SLC12A9 (Uncharacterized protein), Gallus gallus [A0A1D5PB75]

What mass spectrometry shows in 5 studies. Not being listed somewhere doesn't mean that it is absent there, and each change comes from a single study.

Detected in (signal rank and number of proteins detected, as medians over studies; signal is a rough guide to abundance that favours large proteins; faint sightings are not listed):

  brain | #3100 of 6300 (1 study)
  midbrain | #3100 of 5800 (1 study)
  chondrogenic micromass culture | #3500 of 5900 (1 study)

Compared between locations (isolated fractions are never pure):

  migrasomes (collagen) vs cell body — Gallus gallus embryo cells — 2.1× higher (n=3)

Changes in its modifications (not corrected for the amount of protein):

  S18 phosphorylation (A0A1D5PB75): diapause (cold storage at 16 °C for about a week) vs fresh — chicken embryos (blastoderm) — 1.4× higher (n=3)
  S18 phosphorylation (A0A1D5PB75): 4 h incubation at 37.8 °C vs diapause — chicken embryos (blastoderm) — 1.3× lower (n=3)